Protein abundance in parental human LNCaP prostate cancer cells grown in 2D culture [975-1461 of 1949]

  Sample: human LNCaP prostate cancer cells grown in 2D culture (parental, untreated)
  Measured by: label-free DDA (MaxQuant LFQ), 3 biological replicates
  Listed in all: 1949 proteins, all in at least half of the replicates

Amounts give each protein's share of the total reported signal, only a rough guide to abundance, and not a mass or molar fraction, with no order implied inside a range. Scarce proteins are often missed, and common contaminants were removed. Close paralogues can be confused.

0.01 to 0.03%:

| gene name | name |
| --- | --- |
| ABAT | 4-aminobutyrate aminotransferase, mitochondrial |
| ABHD10 | Palmitoyl-protein thioesterase ABHD10, mitochondrial |
| ABHD11 | sn-1-specific diacylglycerol lipase ABHD11 |
| ABHD14B | Putative protein-lysine deacylase ABHD14B |
| ACADS | Short-chain specific acyl-CoA dehydrogenase, mitochondrial |
| ACAT2 | Acetyl-CoA acetyltransferase, cytosolic |
| ACBD3 | Golgi resident protein GCP60 |
| ACO1 | Cytoplasmic aconitate hydratase |
| ACTR1A | Alpha-centractin |
| ADAR | Double-stranded RNA-specific adenosine deaminase |
| AFG3L2 | Mitochondrial inner membrane m-AAA protease component AFG3L2 |
| AGK | Acylglycerol kinase, mitochondrial |
| ALDH3A2 | Aldehyde dehydrogenase family 3 member A2 |
| ANKRD53 | Ankyrin repeat domain-containing protein 53 |
| ANXA4 | Annexin A4 |
| AP2M1 | AP-2 complex subunit mu |
| API5 | Apoptosis inhibitor 5 |
| ARHGAP1 | Rho GTPase-activating protein 1 |
| ARL6IP5 | PRA1 family protein 3 |
| ARPC1A | Actin-related protein 2/3 complex subunit 1A |
| ARPC4 | Actin-related protein 2/3 complex subunit 4 |
| ASPH | Aspartyl/asparaginyl beta-hydroxylase |
| ATL3 | Atlastin-3 |
| ATP1B1 | Sodium/potassium-transporting ATPase subunit beta-1 |
| ATP5MK | ATP synthase F(0) complex subunit k, mitochondrial |
| ATXN2L | Ataxin-2-like protein |
| B2M | Beta-2-microglobulin |
| BAG6 | Large proline-rich protein BAG6 |
| BCAT2 | Branched-chain-amino-acid aminotransferase, mitochondrial |
| BCCIP | BRCA2 and CDKN1A-interacting protein |
| BLMH | Bleomycin hydrolase |
| BPHL | Serine hydrolase BPHL |
| BZW1 | eIF5-mimic protein 2 |
| CAPNS1 | Calpain small subunit 1 |
| CAST | Calpastatin |
| CBR1 | Carbonyl reductase [NADPH] 1 |
| CBX1 | Chromobox protein homolog 1 |
| CCDC47 | PAT complex subunit CCDC47 |
| CDC42 | Cell division control protein 42 homolog |
| CDV3 | Protein CDV3 homolog |
| CHCHD4 | Mitochondrial intermembrane space import and assembly protein 40 |
| CISD1 | CDGSH iron-sulfur domain-containing protein 1 |
| CKS2 | Cyclin-dependent kinases regulatory subunit 2 |
| CLINT1 | Clathrin interactor 1 |
| CLPP | ATP-dependent Clp protease proteolytic subunit, mitochondrial |
| COPS3 | COP9 signalosome complex subunit 3 |
| COPS5 | COP9 signalosome complex subunit 5 |
| COX6C | Cytochrome c oxidase subunit 6C |
| COX7A2 | Cytochrome c oxidase subunit 7A2, mitochondrial |
| CPNE1 | Copine-1 |
| CPT1A | Carnitine O-palmitoyltransferase 1, liver isoform |
| CRKL | Crk-like protein |
| CRYZ | Quinone oxidoreductase |
| CTBP1 | C-terminal-binding protein 1 |
| CTPS1 | CTP synthase 1 |
| CTSH | Pro-cathepsin H |
| CTSZ | Cathepsin Z |
| CUTA | Protein CutA |
| CYB5B | Cytochrome b5 type B |
| DARS2 | Aspartate--tRNA ligase, mitochondrial |
| DCTN1 | Dynactin subunit 1 |
| DDX19B/DDX19A | ATP-dependent RNA helicase DDX19B |
| DECR1 | 2,4-dienoyl-CoA reductase [(3E)-enoyl-CoA-producing], mitochondrial |
| DEK | Protein DEK |
| DHCR24 | Delta(24)-sterol reductase |
| DHRS4 | Dehydrogenase/reductase SDR family member 4 |
| DNM1L | Dynamin-1-like protein |
| DNM2 | Dynamin-2 |
| DNPH1 | 5-hydroxymethyl-dUMP N-hydrolase |
| DSG2 | Desmoglein-2 |
| DSP | Desmoplakin |
| DTYMK | Thymidylate kinase |
| EEA1 | Early endosome antigen 1 |
| EEF1E1 | Eukaryotic translation elongation factor 1 epsilon-1 |
| EIF3K | Eukaryotic translation initiation factor 3 subunit K |
| EIF4A2 | Eukaryotic initiation factor 4A-II |
| EIF4G2 | Eukaryotic translation initiation factor 4 gamma 2 |
| EIF5 | Eukaryotic translation initiation factor 5 |
| EMC1 | ER membrane protein complex subunit 1 |
| ENO2 | Gamma-enolase |
| ENOPH1 | Enolase-phosphatase E1 |
| EPCAM | Epithelial cell adhesion molecule |
| ERLIN2 | Erlin-2 |
| FADS2 | Acyl-CoA 6-desaturase |
| FAH | Fumarylacetoacetase |
| FDPS | Farnesyl pyrophosphate synthase |
| FDX1 | Adrenodoxin, mitochondrial |
| FIS1 | Mitochondrial fission 1 protein |
| FKBP8 | Peptidyl-prolyl cis-trans isomerase FKBP8 |
| FUBP3 | Far upstream element-binding protein 3 |
| FXR2 | RNA-binding protein FXR2 |
| GAA | Lysosomal alpha-glucosidase |
| GAMT | Guanidinoacetate N-methyltransferase |
| GET3 | ATPase GET3 |
| GFUS | GDP-L-fucose synthase |
| GGH | Gamma-glutamyl hydrolase |
| GM2A | Ganglioside GM2 activator |
| GNL3 | Guanine nucleotide-binding protein-like 3 |
| GNS | N-acetylglucosamine-6-sulfatase |
| GPX1 | Glutathione peroxidase 1 |
| HCFC1 | Host cell factor 1 |
| HDHD5 | Haloacid dehalogenase-like hydrolase domain-containing 5 |
| HMBS | Porphobilinogen deaminase |
| HMGB3 | High mobility group protein B3 |
| HNRNPH2 | Heterogeneous nuclear ribonucleoprotein H2 |
| HNRNPH3 | Heterogeneous nuclear ribonucleoprotein H3 |
| HSD17B8 | (3R)-3-hydroxyacyl-CoA dehydrogenase |
| IDE | Insulin-degrading enzyme |
| IGFBP2 | Insulin-like growth factor-binding protein 2 |
| IPO9 | Importin-9 |
| ITGB1 | Integrin beta-1 |
| KIFBP | KIF-binding protein |
| KLK3 | Prostate-specific antigen |
| KPNA4 | Importin subunit alpha-3 |
| LAD1 | Ladinin-1 |
| LAMC1 | Laminin subunit gamma-1 |
| LAMP1 | Lysosome-associated membrane glycoprotein 1 |
| LAMTOR5 | Ragulator complex protein LAMTOR5 |
| LGMN | Legumain |
| LMNA | Prelamin-A/C |
| LRRC47 | Leucine-rich repeat-containing protein 47 |
| LSM2 | U6 snRNA-associated Sm-like protein LSm2 |
| LSM8 | U6 snRNA-associated Sm-like protein LSm8 |
| LTA4H | Leukotriene A-4 hydrolase |
| LUC7L3 | Luc7-like protein 3 |
| LYAR | Cell growth-regulating nucleolar protein |
| MB | Myoglobin |
| MCM5 | DNA replication licensing factor MCM5 |
| METAP1 | Methionine aminopeptidase 1 |
| MLEC | Malectin |
| MRPL1 | Large ribosomal subunit protein uL1m |
| MRPL37 | Large ribosomal subunit protein mL37 |
| MRPL44 | Large ribosomal subunit protein mL44 |
| MRPL50 | Large ribosomal subunit protein mL50 |
| MRPS22 | Small ribosomal subunit protein mS22 |
| MRPS23 | Small ribosomal subunit protein mS23 |
| MT-CO2 | Cytochrome c oxidase subunit 2 |
| MTCH2 | Mitochondrial carrier homolog 2 |
| MTHFD2 | Bifunctional methylenetetrahydrofolate dehydrogenase/cyclohydrolase, mitochondrial |
| MTX2 | Metaxin-2 |
| MYG1 | MYG1 exonuclease |
| MYO1C | Unconventional myosin-Ic |
| MYO6 | Unconventional myosin-VI |
| NAA50 | N-alpha-acetyltransferase 50 |
| NAPRT | Nicotinate phosphoribosyltransferase |
| NAT10 | RNA cytidine acetyltransferase |
| NDUFA6 | NADH dehydrogenase [ubiquinone] 1 alpha subcomplex subunit 6 |
| NDUFA7 | NADH dehydrogenase [ubiquinone] 1 alpha subcomplex subunit 7 |
| NDUFB11 | NADH dehydrogenase [ubiquinone] 1 beta subcomplex subunit 11, mitochondrial |
| NDUFS2 | NADH dehydrogenase [ubiquinone] iron-sulfur protein 2, mitochondrial |
| NDUFS5 | NADH dehydrogenase [ubiquinone] iron-sulfur protein 5 |
| NDUFV1 | NADH dehydrogenase [ubiquinone] flavoprotein 1, mitochondrial |
| NDUFV2 | NADH dehydrogenase [ubiquinone] flavoprotein 2, mitochondrial |
| NFIX | Nuclear factor 1 X-type |
| NME3 | Nucleoside diphosphate kinase 3 |
| NPC2 | NPC intracellular cholesterol transporter 2 |
| NT5C3A | Cytosolic 5'-nucleotidase 3A |
| NTPCR | Cancer-related nucleoside-triphosphatase |
| NUDT2 | Bis(5'-nucleosyl)-tetraphosphatase [asymmetrical] |
| NUP210 | Nuclear pore membrane glycoprotein 210 |
| NUP62 | Nuclear pore glycoprotein p62 |
| NUP98 | Nuclear pore complex protein Nup98-Nup96 |
| OPA1 | Dynamin-like GTPase OPA1, mitochondrial |
| PAIP1 | Polyadenylate-binding protein-interacting protein 1 |
| PAK4 | Serine/threonine-protein kinase PAK 4 |
| PBDC1 | Protein PBDC1 |
| PDLIM1 | PDZ and LIM domain protein 1 |
| PDXDC1 | Pyridoxal-dependent decarboxylase domain-containing protein 1 |
| PFKP | ATP-dependent 6-phosphofructokinase, platelet type |
| PGLS | 6-phosphogluconolactonase |
| PHF5A | PHD finger-like domain-containing protein 5A |
| PIN1 | Peptidyl-prolyl cis-trans isomerase NIMA-interacting 1 |
| PKP3 | Plakophilin-3 |
| PLAA | Phospholipase A-2-activating protein |
| PLOD1 | Procollagen-lysine,2-oxoglutarate 5-dioxygenase 1 |
| PMPCA | Mitochondrial-processing peptidase subunit alpha |
| PMVK | Phosphomevalonate kinase |
| PNPT1 | Polyribonucleotide nucleotidyltransferase 1, mitochondrial |
| POLDIP2 | Polymerase delta-interacting protein 2 |
| POLR2H | DNA-directed RNA polymerases I, II, and III subunit RPABC3 |
| PPP1R2/PPP1R2B | Protein phosphatase inhibitor 2 |
| PRKAR1A | cAMP-dependent protein kinase type I-alpha regulatory subunit |
| PRKD1 | Serine/threonine-protein kinase D1 |
| PRPF40A | Pre-mRNA-processing factor 40 homolog A |
| PSMD14 | 26S proteasome non-ATPase regulatory subunit 14 |
| PTGES2 | Prostaglandin E synthase 2 |
| PTPA | Serine/threonine-protein phosphatase 2A activator |
| PTPN11 | Tyrosine-protein phosphatase non-receptor type 11 |
| PURA | Transcriptional activator protein Pur-alpha |
| PYCR2 | Pyrroline-5-carboxylate reductase 2 |
| QDPR | Dihydropteridine reductase |
| RAB2A/RAB2B | Ras-related protein Rab-2A |
| RAC1/RAC3/RAC2 | Ras-related C3 botulinum toxin substrate 1 |
| RANBP2 | E3 SUMO-protein ligase RanBP2 |
| RBM25 | RNA-binding protein 25 |
| RBM39 | RNA-binding protein 39 |
| RCC1 | Regulator of chromosome condensation |
| RECQL | ATP-dependent DNA helicase Q1 |
| RO60 | RNA-binding protein RO60 |
| RRP12 | RRP12-like protein |
| RRP9 | U3 small nucleolar RNA-interacting protein 2 |
| RRS1 | Ribosome biogenesis regulatory protein homolog |
| RTN3 | Reticulon-3 |
| SARS2 | Serine--tRNA ligase, mitochondrial |
| SART3 | Spliceosome associated factor 3, U4/U6 recycling protein |
| SCAMP3 | Secretory carrier-associated membrane protein 3 |
| SCARB2 | Lysosome membrane protein 2 |
| SDHB | Succinate dehydrogenase [ubiquinone] iron-sulfur subunit, mitochondrial |
| SEC23IP | SEC23-interacting protein |
| SERBP1 | SERPINE1 mRNA-binding protein 1 |
| SERF2 | Small EDRK-rich factor 2 |
| SHMT1 | Serine hydroxymethyltransferase, cytosolic |
| SIAE | Sialate O-acetylesterase |
| SKIC8 | Superkiller complex protein 8 |
| SLC3A2 | Amino acid transporter heavy chain SLC3A2 |
| SMAP | Small acidic protein |
| SMARCA5 | SWI/SNF-related matrix-associated actin-dependent regulator of chromatin subfamily A member 5 |
| SMC2 | Structural maintenance of chromosomes protein 2 |
| SMC4 | Structural maintenance of chromosomes protein 4 |
| SMU1 | WD40 repeat-containing protein SMU1 |
| SNX1 | Sorting nexin-1 |
| SNX2 | Sorting nexin-2 |
| SPON2 | Spondin-2 |
| SPRYD4 | SPRY domain-containing protein 4 |
| SPTBN2 | Spectrin beta chain, non-erythrocytic 2 |
| SQSTM1 | Sequestosome-1 |
| SRI | Sorcin |
| SRRT | Serrate RNA effector molecule homolog |
| SSR1 | Translocon-associated protein subunit alpha |
| SSRP1 | FACT complex subunit SSRP1 |
| STAT3 | Signal transducer and activator of transcription 3 |
| STAU1 | Double-stranded RNA-binding protein Staufen homolog 1 |
| STK39 | STE20/SPS1-related proline-alanine-rich protein kinase |
| SUPT16H | FACT complex subunit SPT16 |
| TACO1 | Translational activator of cytochrome c oxidase 1 |
| TFAM | Transcription factor A, mitochondrial |
| THOP1 | Thimet oligopeptidase |
| THUMPD1 | THUMP domain-containing protein 1 |
| TIMM50 | Mitochondrial import inner membrane translocase subunit TIM50 |
| TMED9 | Transmembrane emp24 domain-containing protein 9 |
| TMEM205 | Transmembrane protein 205 |
| TMEM33 | Transmembrane protein 33 |
| TMOD3 | Tropomodulin-3 |
| TOMM70 | Mitochondrial import receptor subunit TOM70 |
| TOP2B | DNA topoisomerase 2-beta |
| TPD52 | Tumor protein D52 |
| TPD52L1 | Tumor protein D53 |
| TPM1 | Tropomyosin alpha-1 chain |
| TPM4 | Tropomyosin alpha-4 chain |
| TRIAP1 | TP53-regulated inhibitor of apoptosis 1 |
| TST | Thiosulfate sulfurtransferase |
| TSTD1 | Thiosulfate:glutathione sulfurtransferase |
| TWF1 | Twinfilin-1 |
| TXN2 | Thioredoxin, mitochondrial |
| UBA2 | SUMO-activating enzyme subunit 2 |
| UBA6 | Ubiquitin-like modifier-activating enzyme 6 |
| UNC45A | Protein unc-45 homolog A |
| UQCRQ | Cytochrome b-c1 complex subunit 8 |
| VAPA | Vesicle-associated membrane protein-associated protein A |
| VAPB | Vesicle-associated membrane protein-associated protein B/C |
| VAT1 | Synaptic vesicle membrane protein VAT-1 homolog |
| VBP1 | Prefoldin subunit 3 |
| WDR12 | Ribosome biogenesis protein WDR12 |
| XPO7 | Exportin-7 |
| XRN2 | 5'-3' exoribonuclease 2 |

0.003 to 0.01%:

| gene | protein |
| --- | --- |
| AARSD1 | Alanyl-tRNA editing protein Aarsd1 |
| ACADVL | Very long-chain specific acyl-CoA dehydrogenase, mitochondrial |
| ACTL6A | Actin-like protein 6A |
| AIP | AH receptor-interacting protein |
| AKR7A2 | Aflatoxin B1 aldehyde reductase member 2 |
| AP2A2 | AP-2 complex subunit alpha-2 |
| ARF5 | ADP-ribosylation factor 5 |
| ARFGAP3 | ADP-ribosylation factor GTPase-activating protein 3 |
| ARPC1B | Actin-related protein 2/3 complex subunit 1B |
| ARPC5L | Actin-related protein 2/3 complex subunit 5-like protein |
| ARPP19 | cAMP-regulated phosphoprotein 19 |
| ASS1 | Argininosuccinate synthase |
| ATP6V1E1 | V-type proton ATPase subunit E 1 |
| ATP6V1F | V-type proton ATPase subunit F |
| ATP6V1G1 | V-type proton ATPase subunit G 1 |
| BID | BH3-interacting domain death agonist |
| BOP1 | Ribosome biogenesis protein BOP1 |
| BZW2 | eIF5-mimic protein 1 |
| C11orf54 | Ester hydrolase C11orf54 |
| CAPZA2 | F-actin-capping protein subunit alpha-2 |
| CCAR1 | Cell division cycle and apoptosis regulator protein 1 |
| CCDC6 | Coiled-coil domain-containing protein 6 |
| CCDC86 | Coiled-coil domain-containing protein 86 |
| CD9 | CD9 antigen |
| CDK4 | Cyclin-dependent kinase 4 |
| CFL2 | Cofilin-2 |
| CHMP2A | Charged multivesicular body protein 2a |
| CKAP5 | Cytoskeleton-associated protein 5 |
| CNP | 2',3'-cyclic-nucleotide 3'-phosphodiesterase |
| COA3 | Cytochrome c oxidase assembly factor 3 homolog, mitochondrial |
| COLGALT1 | Procollagen galactosyltransferase 1 |
| COPS8 | COP9 signalosome complex subunit 8 |
| COQ9 | Ubiquinone biosynthesis protein COQ9, mitochondrial |
| COTL1 | Coactosin-like protein |
| CPOX | Oxygen-dependent coproporphyrinogen-III oxidase, mitochondrial |
| CPSF7 | Cleavage and polyadenylation specificity factor subunit 7 |
| CTBP2 | C-terminal-binding protein 2 |
| CUL1 | Cullin-1 |
| CUL4B | Cullin-4B |
| CYB5R3 | NADH-cytochrome b5 reductase 3 |
| CZIB | CXXC motif containing zinc binding protein |
| DCUN1D1 | DCN1-like protein 1 |
| DDX18 | ATP-dependent RNA helicase DDX18 |
| DENR | Density-regulated protein |
| DHFR | Dihydrofolate reductase |
| DIAPH1 | Protein diaphanous homolog 1 |
| DNAJC7 | DnaJ homolog subfamily C member 7 |
| DNASE2 | Deoxyribonuclease-2-alpha |
| DPH5 | Diphthine methyl ester synthase |
| DPYSL2 | Dihydropyrimidinase-related protein 2 |
| DR1 | Protein Dr1 |
| DYNC1I2 | Cytoplasmic dynein 1 intermediate chain 2 |
| DYNC1LI1 | Cytoplasmic dynein 1 light intermediate chain 1 |
| DYNC1LI2 | Cytoplasmic dynein 1 light intermediate chain 2 |
| EBNA1BP2 | Probable rRNA-processing protein EBP2 |
| EBP | 3-beta-hydroxysteroid-Delta(8),Delta(7)-isomerase |
| ECHDC3 | Enoyl-CoA hydratase domain-containing protein 3, mitochondrial |
| ENDOD1 | Endonuclease domain-containing 1 protein |
| EPS15L1 | Epidermal growth factor receptor substrate 15-like 1 |
| ETHE1 | Persulfide dioxygenase ETHE1, mitochondrial |
| EWSR1 | RNA-binding protein EWS |
| EXOSC4 | Exosome complex component RRP41 |
| EXOSC6 | Exosome complex component MTR3 |
| FAF2 | FAS-associated factor 2 |
| FAHD1 | Oxaloacetate tautomerase FAHD1, mitochondrial |
| FLYWCH2 | FLYWCH family member 2 |
| FTSJ3 | pre-rRNA 2'-O-ribose RNA methyltransferase FTSJ3 |
| FXN | Frataxin, mitochondrial |
| FXR1 | RNA-binding protein FXR1 |
| GAGE6/GAGE5 | G antigen 6 |
| GALK1 | Galactokinase |
| GAR1 | H/ACA ribonucleoprotein complex subunit 1 |
| GBF1 | Golgi-specific brefeldin A-resistance guanine nucleotide exchange factor 1 |
| GNPNAT1 | Glucosamine 6-phosphate N-acetyltransferase |
| GOLGA3 | Golgin subfamily A member 3 |
| GPS1 | COP9 signalosome complex subunit 1 |
| GPT2 | Alanine aminotransferase 2 |
| GTF2A2/ANKRD11 | Transcription initiation factor IIA subunit 2 |
| GUK1 | Guanylate kinase |
| GYG1 | Glycogenin-1 |
| HACD3 | Very-long-chain (3R)-3-hydroxyacyl-CoA dehydratase 3 |
| HAT1 | Histone acetyltransferase type B catalytic subunit |
| HAX1 | HCLS1-associated protein X-1 |
| HDDC3 | Guanosine-3',5'-bis(diphosphate) 3'-pyrophosphohydrolase MESH1 |
| HDGFL2 | Hepatoma-derived growth factor-related protein 2 |
| HEBP1 | Heme-binding protein 1 |
| HGS | Hepatocyte growth factor-regulated tyrosine kinase substrate |
| IDI1 | Isopentenyl-diphosphate Delta-isomerase 1 |
| IFT25 | Intraflagellar transport protein 25 homolog |
| ILVBL | 2-hydroxyacyl-CoA lyase 2 |
| KPNA6/KPNA5 | Importin subunit alpha-7 |
| LAMTOR3 | Ragulator complex protein LAMTOR3 |
| LANCL1 | Glutathione S-transferase LANCL1 |
| LARS2 | Leucine--tRNA ligase, mitochondrial |
| LDHD | Probable D-lactate dehydrogenase, mitochondrial |
| LEO1 | RNA polymerase-associated protein LEO1 |
| MACROD1 | ADP-ribose glycohydrolase MACROD1 |
| MAN2B1 | Lysosomal alpha-mannosidase |
| MAT2B | Methionine adenosyltransferase 2 subunit beta |
| MBNL1 | Muscleblind-like protein 1 |
| MBOAT7 | Membrane-bound acylglycerophosphatidylinositol O-acyltransferase MBOAT7 |
| MCFD2 | Multiple coagulation factor deficiency protein 2 |
| MDC1 | Mediator of DNA damage checkpoint protein 1 |
| MESD | LRP chaperone MESD |
| MMAB | Corrinoid adenosyltransferase MMAB |
| MRPL11 | Large ribosomal subunit protein uL11m |
| MRPL15 | Large ribosomal subunit protein uL15m |
| MRPL40 | Large ribosomal subunit protein mL40 |
| MRPL45 | Large ribosomal subunit protein mL45 |
| MRPL46 | Large ribosomal subunit protein mL46 |
| MRPL49 | Large ribosomal subunit protein mL49 |
| MRPS18B | Small ribosomal subunit protein mS40 |
| MRPS27 | Small ribosomal subunit protein mS27 |
| MRPS30 | Large ribosomal subunit protein mL65 |
| MRPS9 | Small ribosomal subunit protein uS9m |
| MYCBP | c-Myc-binding protein |
| MYDGF | Myeloid-derived growth factor |
| NADK2 | NAD kinase 2, mitochondrial |
| NAPG | Gamma-soluble NSF attachment protein |
| NDRG2 | Protein NDRG2 |
| NDUFA10 | NADH dehydrogenase [ubiquinone] 1 alpha subcomplex subunit 10, mitochondrial |
| NDUFA9 | NADH dehydrogenase [ubiquinone] 1 alpha subcomplex subunit 9, mitochondrial |
| NDUFAF2 | NADH dehydrogenase [ubiquinone] 1 alpha subcomplex assembly factor 2 |
| NDUFB9 | NADH dehydrogenase [ubiquinone] 1 beta subcomplex subunit 9 |
| NDUFS4 | NADH dehydrogenase [ubiquinone] iron-sulfur protein 4, mitochondrial |
| NDUFV3 | NADH dehydrogenase [ubiquinone] flavoprotein 3, mitochondrial |
| NENF | Neudesin |
| NIPSNAP3A | Protein NipSnap homolog 3A |
| NPLOC4 | Nuclear protein localization protein 4 homolog |
| NR2C2AP | Nuclear receptor 2C2-associated protein |
| NT5C2 | Cytosolic purine 5'-nucleotidase |
| NT5DC1 | 5'-nucleotidase domain-containing protein 1 |
| NT5DC2 | 5'-nucleotidase domain-containing protein 2 |
| NUDT9 | ADP-ribose pyrophosphatase, mitochondrial |
| NUFIP2 | FMR1-interacting protein NUFIP2 |
| NUP155 | Nuclear pore complex protein Nup155 |
| NUP205 | Nuclear pore complex protein Nup205 |
| NUP214 | Nuclear pore complex protein Nup214 |
| NUP54 | Nucleoporin p54 |
| PDCD4 | Programmed cell death protein 4 |
| PDE12 | 2',5'-phosphodiesterase 12 |
| PEPD | Xaa-Pro dipeptidase |
| PES1 | Pescadillo homolog |
| PFAS | Phosphoribosylformylglycinamidine synthase |
| PFDN4 | Prefoldin subunit 4 |
| PFDN5 | Prefoldin subunit 5 |
| PGM1 | Phosphoglucomutase-1 |
| PGP | Glycerol-3-phosphate phosphatase |
| PIR | Pirin |
| PLPP1 | Phospholipid phosphatase 1 |
| PLS3 | Plastin-3 |
| PNN | Pinin |
| POLR2I | DNA-directed RNA polymerase II subunit RPB9 |
| PPIL1 | Peptidyl-prolyl cis-trans isomerase-like 1 |
| PPME1 | Protein phosphatase methylesterase 1 |
| PPP1CA | Serine/threonine-protein phosphatase PP1-alpha catalytic subunit |
| PRRC2A | Protein PRRC2A |
| PSMF1 | Proteasome inhibitor PI31 subunit |
| PWP1 | Periodic tryptophan protein 1 homolog |
| RAB5C | Ras-related protein Rab-5C |
| RAD23A | UV excision repair protein RAD23 homolog A |
| RANBP3 | Ran-binding protein 3 |
| RBM10 | RNA-binding protein 10 |
| RDH13 | Retinol dehydrogenase 13 |
| REEP5 | Receptor expression-enhancing protein 5 |
| RIDA | 2-iminobutanoate/2-iminopropanoate deaminase |
| RMDN1 | Regulator of microtubule dynamics protein 1 |
| RNASET2 | Ribonuclease T2 |
| RPA3 | Replication protein A 14 kDa subunit |
| RPF2 | Ribosome production factor 2 homolog |
| RPL10 | Large ribosomal subunit protein uL16 |
| RPRD1B | Regulation of nuclear pre-mRNA domain-containing protein 1B |
| RTN4 | Reticulon-4 |
| SART1 | U4/U6.U5 tri-snRNP-associated protein 1 |
| SCFD1 | Sec1 family domain-containing protein 1 |
| SDSL | Serine dehydratase-like |
| SEC61B | Protein transport protein Sec61 subunit beta |
| SF3A2 | Splicing factor 3A subunit 2 |
| SF3B4 | Splicing factor 3B subunit 4 |
| SF3B6 | Splicing factor 3B subunit 6 |
| SH3GL1 | Endophilin-A2 |
| SH3GLB2 | Endophilin-B2 |
| SLC16A1 | Monocarboxylate transporter 1 |
| SLC25A4 | ADP/ATP translocase 1 |
| SMARCC2 | SWI/SNF complex subunit SMARCC2 |
| SMARCE1 | SWI/SNF-related matrix-associated actin-dependent regulator of chromatin subfamily E member 1 |
| SMC3 | Structural maintenance of chromosomes protein 3 |
| SMCHD1 | Structural maintenance of chromosomes flexible hinge domain-containing protein 1 |
| SMS | Spermine synthase |
| SNX12 | Sorting nexin-12 |
| SNX3 | Sorting nexin-3 |
| SNX5 | Sorting nexin-5 |
| SOD2 | Superoxide dismutase [Mn], mitochondrial |
| SON | Protein SON |
| SPR | Sepiapterin reductase |
| SRP54 | Signal recognition particle subunit SRP54 |
| SRSF10 | Serine/arginine-rich splicing factor 10 |
| SRSF11 | Serine/arginine-rich splicing factor 11 |
| STAT1 | Signal transducer and activator of transcription 1-alpha/beta |
| STT3A | Dolichyl-diphosphooligosaccharide--protein glycosyltransferase subunit STT3A |
| SUMF2 | Inactive C-alpha-formylglycine-generating enzyme 2 |
| SYAP1 | Synapse-associated protein 1 |
| SYNGR2 | Synaptogyrin-2 |
| TBL2 | Transducin beta-like protein 2 |
| TES | Testin |
| THNSL1 | Threonine synthase-like 1 |
| THOC3 | THO complex subunit 3 |
| TIMM10 | Mitochondrial import inner membrane translocase subunit Tim10 |
| TLE3 | Transducin-like enhancer protein 3 |
| TMED2 | Transmembrane emp24 domain-containing protein 2 |
| TMPO | Lamina-associated polypeptide 2, isoform alpha |
| TOR1AIP1 | Torsin-1A-interacting protein 1 |
| TRMT10C | tRNA methyltransferase 10 homolog C |
| TRNT1 | CCA tRNA nucleotidyltransferase 1, mitochondrial |
| TSNAX | Translin-associated protein X |
| TUBA1C | Tubulin alpha-1C chain |
| TXLNA | Alpha-taxilin |
| UBXN1 | UBX domain-containing protein 1 |
| UCHL5 | Ubiquitin carboxyl-terminal hydrolase isozyme L5 |
| UNC119B | Protein unc-119 homolog B |
| YLPM1 | YLP motif-containing protein 1 |
| YY1/YY2 | Transcriptional repressor protein YY1 |